Leucine-rich repeat-containing protein 46 (Lrrc46) in Rattus norvegicus

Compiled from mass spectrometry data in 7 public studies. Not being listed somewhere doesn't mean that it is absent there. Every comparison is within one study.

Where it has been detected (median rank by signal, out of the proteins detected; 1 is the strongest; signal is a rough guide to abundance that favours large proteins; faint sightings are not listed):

- spermatids: rank 89 of 4200 (1 study)
- spermatocytes: rank 170 of 4300 (1 study)
- Sertoli cells: rank 390 of 4400 (1 study)
- testis: rank 340 of 3000 (4 studies, 170 to 540)
- spinal cord: rank 3800 of 7100 (1 study)
- INS-1E cells: rank 6200 of 10000 (1 study)

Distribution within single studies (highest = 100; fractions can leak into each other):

- testis 100, heart 21
- testis 100, lung 4
- fractions of INS-1E cells: cytoplasm 100, whole 21

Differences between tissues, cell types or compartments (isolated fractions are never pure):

- Rattus norvegicus INS-1E cells; cytoplasm vs total lysate: 3.3-fold higher (n=3)
- Rattus norvegicus; testis vs liver, both fresh frozen: quantified only in testis frozen (n=4)